== Amuc_1538 OsmC family protein, Akkermansia muciniphila ==

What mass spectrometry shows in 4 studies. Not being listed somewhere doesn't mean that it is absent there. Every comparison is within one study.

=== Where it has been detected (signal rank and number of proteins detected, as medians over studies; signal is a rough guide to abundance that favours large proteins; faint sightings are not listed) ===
• cultured cells [rank 190 of 950 (2 studies, 150 to 240)]
• feces (Mus musculus with Bacteroides caecimuris with Akkermansia muciniphila) [rank 1600 of 3900 (1 study)]

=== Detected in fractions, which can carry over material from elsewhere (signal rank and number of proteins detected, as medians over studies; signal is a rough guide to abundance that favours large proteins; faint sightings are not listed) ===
• cultured cells, EV-free supernatant [rank 56 of 1000 (1 study)]

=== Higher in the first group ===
• added Akkermansia muciniphila vs Bacteroides caecimuris alone, in control mice [feces of gnotobiotic mice colonized with Bacteroides caecimuris]: quantified only in wild type, +Akkermansia (n=6)
• added Akkermansia muciniphila vs Bacteroides caecimuris alone, in Hsp60-deleted mice [feces of gnotobiotic mice colonized with Bacteroides caecimuris]: quantified only in Hsp60 deletion, +Akkermansia (n=6)